**Proteins below the membrane of Andreprevotia ripae agarose plates after one day on glucose (rows 1–176 of 529)**

Andreprevotia ripae is a Gram-negative, chitin-degrading bacterium of the Chromobacteriaceae that was isolated from an anthill. It was grown on M9 minimal agarose plates with 1% glucose as the only carbon source. A filter membrane between two agarose layers kept the cells on top, and proteins were collected from an agarose disc punched from beneath the membrane after one day. The method is meant to capture secreted proteins, but with this organism it did not strongly enrich them over intracellular proteins.

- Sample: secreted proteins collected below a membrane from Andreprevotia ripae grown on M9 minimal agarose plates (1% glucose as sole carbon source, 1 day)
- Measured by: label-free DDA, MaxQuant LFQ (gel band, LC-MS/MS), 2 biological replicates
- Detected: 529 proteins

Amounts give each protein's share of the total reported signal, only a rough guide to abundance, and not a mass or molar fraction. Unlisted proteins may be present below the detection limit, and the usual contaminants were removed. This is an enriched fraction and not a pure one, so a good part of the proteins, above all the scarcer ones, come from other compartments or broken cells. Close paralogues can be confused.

- IGB42_02524, putative ABC transporter-binding protein precursor; 19%
- IGB42_02955, SnoaL-like domain protein; 8.8%
- IGB42_04313, hypothetical protein; 8.3%
- IGB42_01636, Multiple sugar-binding protein precursor; 3.4%
- IGB42_03485, 60 kDa chaperonin; 2.6%
- IGB42_01059, Serine hydroxymethyltransferase; 2.5%
- IGB42_00271, Chitoporin precursor; 2.4%
- IGB42_02702, Phosphoglycerate kinase; 2.3%
- IGB42_02220, 6-phosphogluconate dehydrogenase, decarboxylating; 2.2%
- IGB42_03140, ATP synthase subunit alpha; 1.8%
- IGB42_03142, ATP synthase subunit beta; 1.8%
- IGB42_03819, 30S ribosomal protein S1; 1.7%
- IGB42_02534, ATP-dependent RNA helicase RhlE; 1.3%
- IGB42_00270, Chitoporin precursor; 1.2%
- IGB42_04241, Elongation factor G; 1.2%
- IGB42_00269, putative sugar-binding periplasmic protein precursor; 1.2%
- IGB42_01678, Transaldolase; 1%
- IGB42_02212, Enolase; 0.93%
- IGB42_02523, sn-glycerol-3-phosphate-binding periplasmic protein UgpB precursor; 0.9%
- IGB42_03734, 50S ribosomal protein L4; 0.81%
- IGB42_04244, DNA-directed RNA polymerase subunit beta; 0.73%
- IGB42_00097, 30S ribosomal protein S1; 0.66%
- IGB42_00272, Glyceraldehyde-3-phosphate dehydrogenase 1; 0.62%
- IGB42_02795, putative peroxiredoxin; 0.59%
- IGB42_03423, Thioredoxin reductase; 0.49%
- IGB42_01327, putative TonB-dependent receptor BfrD precursor; 0.48%
- IGB42_03692, 50S ribosomal protein L19; 0.46%
- IGB42_01727, Putative metal chaperone YciC; 0.46%
- IGB42_02553, N,N-diacetylchitobiase precursor; 0.46%
- IGB42_01282, Elongation factor Ts; 0.44%
- IGB42_03636, Outer membrane protein A precursor; 0.41%
- IGB42_01709, Sulfate-binding protein precursor; 0.39%
- IGB42_01162, Outer membrane protein A precursor; 0.39%
- IGB42_04248, 50S ribosomal protein L1; 0.38%
- IGB42_03709, 50S ribosomal protein L17; 0.37%
- IGB42_00790, Adenosylhomocysteinase; 0.36%
- IGB42_01659, 3-hydroxylaminophenol mutase; 0.34%
- IGB42_00616, Chitinase C precursor; 0.34%
- IGB42_03897, hypothetical protein; 0.33%
- IGB42_00333, Trigger factor; 0.32%
- IGB42_01436, Glutamate synthase; 0.31%
- IGB42_01134, Transcriptional regulatory protein tctD; 0.31%
- IGB42_01037, Malate dehydrogenase; 0.3%
- IGB42_03915, ABC transporter arginine-binding protein 1 precursor; 0.3%
- IGB42_03710, DNA-directed RNA polymerase subunit alpha; 0.3%
- IGB42_01288, Glucosaminate ammonia-lyase; 0.29%
- IGB42_03630, Aromatic-amino-acid aminotransferase; 0.29%
- IGB42_03685, Isocitrate dehydrogenase; 0.27%
- IGB42_03711, 30S ribosomal protein S4; 0.27%
- IGB42_00273, KHG/KDPG aldolase; 0.27%
- IGB42_00151, Inosine-5-monophosphate dehydrogenase; 0.27%
- IGB42_00275, Glucose-6-phosphate 1-dehydrogenase; 0.26%
- IGB42_02527, Maltose/maltodextrin import ATP-binding protein MalK; 0.25%
- IGB42_00618, Phosphoenolpyruvate carboxylase; 0.25%
- IGB42_04228, Chaperone protein DnaK; 0.24%
- IGB42_02554, Phosphoribosylformylglycinamidine synthase; 0.24%
- IGB42_00117, B-type flagellin; 0.24%
- IGB42_03841, Putative glucose-6-phosphate 1-epimerase; 0.23%
- IGB42_03735, 50S ribosomal protein L3; 0.23%
- IGB42_03723, 50S ribosomal protein L5; 0.23%
- IGB42_01283, 30S ribosomal protein S2; 0.23%
- IGB42_03673, Adenylosuccinate lyase; 0.22%
- IGB42_04242, 30S ribosomal protein S7; 0.22%
- IGB42_00345, Polyribonucleotide nucleotidyltransferase; 0.21%
- IGB42_03825, Glucosamine-6-phosphate deaminase 1; 0.21%
- IGB42_04246, 50S ribosomal protein L7/L12; 0.2%
- IGB42_04192, Adenylate kinase; 0.2%
- IGB42_03728, 50S ribosomal protein L16; 0.2%
- IGB42_02538, Chaperone protein HtpG; 0.19%
- IGB42_04110, 50S ribosomal protein L27; 0.19%
- IGB42_01745, 3 beta-hydroxysteroid dehydrogenase/Delta 5-->4-isomerase; 0.19%
- IGB42_03484, 10 kDa chaperonin; 0.19%
- IGB42_04028, Fimbrial protein precursor; 0.19%
- IGB42_00089, 50S ribosomal protein L9; 0.18%
- IGB42_03724, 50S ribosomal protein L24; 0.18%
- IGB42_00703, Ribose-phosphate pyrophosphokinase; 0.18%
- IGB42_02987, Isochorismate synthase DhbC; 0.18%
- IGB42_03118, Phosphoenolpyruvate-protein phosphotransferase; 0.18%
- IGB42_03316, Phosphomethylpyrimidine synthase; 0.17%
- IGB42_00278, Glucose-6-phosphate isomerase; 0.17%
- IGB42_00329, DNA-binding protein HU-beta; 0.17%
- IGB42_02131, Phasin protein; 0.17%
- IGB42_01026, Succinyl-CoA ligase; 0.16%
- IGB42_00622, DNA binding protein, nucleoid-associated; 0.16%
- IGB42_03695, 30S ribosomal protein S16; 0.16%
- IGB42_00590, Glutamate/aspartate periplasmic-binding protein precursor; 0.16%
- IGB42_00290, Carboxymethylenebutenolidase; 0.16%
- IGB42_02155, Succinylornithine transaminase/acetylornithine aminotransferase; 0.16%
- IGB42_00702, 50S ribosomal protein L25; 0.16%
- IGB42_01679, Chitodextrinase precursor; 0.15%
- IGB42_02490, Electron transfer flavoprotein subunit alpha; 0.15%
- IGB42_02580, N-acetyl-gamma-glutamyl-phosphate reductase; 0.15%
- IGB42_00524, putative binding protein component of ABC iron transporter precursor; 0.15%
- IGB42_03859, Pyruvate kinase II; 0.14%
- IGB42_00274, Phosphogluconate dehydratase; 0.14%
- IGB42_01108, Hemin receptor precursor; 0.14%
- IGB42_01734, Ketol-acid reductoisomerase; 0.14%
- IGB42_00498, Lipoprotein 28 precursor; 0.14%
- IGB42_00788, hypothetical protein; 0.14%
- IGB42_00280, Dihydrolipoyllysine-residue acetyltransferase component of pyruvate dehydrogenase complex; 0.14%
- IGB42_01153, Histidinol-phosphate aminotransferase 2; 0.13%
- IGB42_00346, 30S ribosomal protein S15; 0.13%
- IGB42_03725, 50S ribosomal protein L14; 0.12%
- IGB42_03155, Glycine dehydrogenase (decarboxylating); 0.12%
- IGB42_00779, S-adenosylmethionine synthase; 0.12%
- IGB42_01479, Bifunctional purine biosynthesis protein PurH; 0.12%
- IGB42_00561, Transketolase 1; 0.12%
- IGB42_00259, GMP synthase [glutamine-hydrolyzing]; 0.11%
- IGB42_03824, 3-isopropylmalate dehydrogenase; 0.11%
- IGB42_03874, Aconitate hydratase 2; 0.11%
- IGB42_00611, Chitinase D precursor; 0.11%
- IGB42_00279, Pyruvate dehydrogenase E1 component; 0.11%
- IGB42_03160, putative lipoprotein YiaD precursor; 0.11%
- IGB42_03720, 50S ribosomal protein L6; 0.11%
- IGB42_02816, Thioredoxin-1; 0.11%
- IGB42_00332, ATP-dependent Clp protease proteolytic subunit; 0.11%
- IGB42_03052, Outer membrane protein P6 precursor; 0.1%
- IGB42_03688, ATP-dependent Clp protease ATP-binding subunit ClpA; 0.1%
- IGB42_01070, 2,3,4,5-tetrahydropyridine-2,6-dicarboxylate N-succinyltransferase; 0.1%
- IGB42_00683, Phosphoribosylformylglycinamidine cyclo-ligase; 0.1%
- IGB42_02202, Multidrug efflux pump subunit AcrA precursor; 0.1%
- IGB42_03733, 50S ribosomal protein L23; 0.1%
- IGB42_01025, Succinyl-CoA ligase; 0.098%
- IGB42_00656, Aspartate-semialdehyde dehydrogenase; 0.098%
- IGB42_04250, hypothetical protein; 0.097%
- IGB42_01324, Nickel uptake substrate-specific transmembrane region; 0.096%
- IGB42_02491, Electron transfer flavoprotein subunit beta; 0.094%
- IGB42_00344, Phasin protein; 0.093%
- IGB42_01218, Adenylosuccinate synthetase; 0.093%
- IGB42_04245, DNA-directed RNA polymerase subunit beta; 0.093%
- IGB42_02579, 30S ribosomal protein S9; 0.093%
- IGB42_02400, hypothetical protein; 0.089%
- IGB42_01041, 4-hydroxy-tetrahydrodipicolinate synthase; 0.089%
- IGB42_03721, 30S ribosomal protein S8; 0.088%
- IGB42_01109, Hemin transport protein HemS; 0.088%
- IGB42_01098, putative periplasmic serine endoprotease DegP-like precursor; 0.085%
- IGB42_01302, Aspartate--tRNA ligase; 0.085%
- IGB42_03729, 30S ribosomal protein S3; 0.084%
- IGB42_00755, putative phospholipid-binding protein MlaC precursor; 0.083%
- IGB42_03449, Cystine-binding periplasmic protein precursor; 0.083%
- IGB42_02868, Carbamoyl-phosphate synthase large chain; 0.082%
- IGB42_02881, Phosphate-binding protein PstS precursor; 0.079%
- IGB42_01614, Glutamine--fructose-6-phosphate aminotransferase [isomerizing]; 0.078%
- IGB42_03820, USG-1 protein; 0.078%
- IGB42_00349, Translation initiation factor IF-2; 0.077%
- IGB42_00385, H-NS histone family protein; 0.077%
- IGB42_01198, GTP-binding protein TypA/BipA; 0.076%
- IGB42_02528, Threonine synthase; 0.076%
- IGB42_00022, putative parvulin-type peptidyl-prolyl cis-trans isomerase precursor; 0.075%
- IGB42_00100, heat-inducible protein; 0.075%
- IGB42_01353, Chemotaxis protein CheV; 0.074%
- IGB42_03718, 30S ribosomal protein S5; 0.074%
- IGB42_03237, DNA polymerase III subunit beta; 0.074%
- IGB42_00811, Iron-regulated protein A precursor; 0.074%
- IGB42_03917, Ribonuclease E; 0.073%
- IGB42_00664, Ribosome hibernation promoting factor; 0.073%
- IGB42_02293, Oligo-1,6-glucosidase; 0.072%
- IGB42_01682, Putrescine-binding periplasmic protein precursor; 0.07%
- IGB42_03790, Carboxy-terminal processing protease CtpB precursor; 0.07%
- IGB42_00005, recombinase A; 0.07%
- IGB42_03603, Bifunctional protein FolD protein; 0.07%
- IGB42_03141, ATP synthase gamma chain; 0.07%
- IGB42_03470, Cytosol aminopeptidase; 0.069%
- IGB42_02102, Chaperone protein ClpB; 0.069%
- IGB42_01325, hypothetical protein; 0.069%
- IGB42_00016, Leucine-, isoleucine-, valine-, threonine-, and alanine-binding protein precursor; 0.068%
- IGB42_03475, hypothetical protein; 0.067%
- IGB42_00281, Dihydrolipoyl dehydrogenase; 0.066%
- IGB42_02904, 50S ribosomal protein L20; 0.065%
- IGB42_00738, Histidinol dehydrogenase; 0.064%
- IGB42_04286, Chitinase A1 precursor; 0.064%
- IGB42_02262, Bacterioferritin; 0.064%
- IGB42_03730, 50S ribosomal protein L22; 0.064%
- IGB42_02838, Glutamine--tRNA ligase; 0.062%
- IGB42_00479, UDP-N-acetyl-D-glucosamine 6-dehydrogenase; 0.062%
- IGB42_03043, putative periplasmic iron-binding protein precursor; 0.061%

Periplasmic substrate-binding proteins, such as an ABC transporter-binding protein, a multiple sugar-binding protein and UgpB, appear near the top alongside chitoporins. Many abundant cytoplasmic proteins are also present, including the 60 kDa chaperonin, glycolytic enzymes, ATP synthase subunits and ribosomal proteins, so the material reflects leakage or lysis as well as secretion. A GH18 chitinase and an N,N-diacetylchitobiase are detected even on glucose. Values are each protein's share of the total signal in the sample, not absolute amounts.